== MAOB (Equus caballus monoamine oxidase B (MAOB), mRNA.), Equus caballus ==

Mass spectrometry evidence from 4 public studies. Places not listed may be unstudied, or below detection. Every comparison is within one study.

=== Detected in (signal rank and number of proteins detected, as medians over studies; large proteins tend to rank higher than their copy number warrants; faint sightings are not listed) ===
- right ventricle  #390 of 4600 (1 study)
- left atrium  #700 of 3100 (3 studies, 350 to 1400)
- right atrium  #830 of 3900 (2 studies, 310 to 1300)
- left ventricle  #1100 of 3600 (2 studies, 490 to 1600)
- common digital extensor tendon  #1500 of 3800 (1 study)
- superficial digital flexor tendon  #1700 of 4600 (1 study)
- deep digital flexor tendon  #1700 of 3900 (1 study)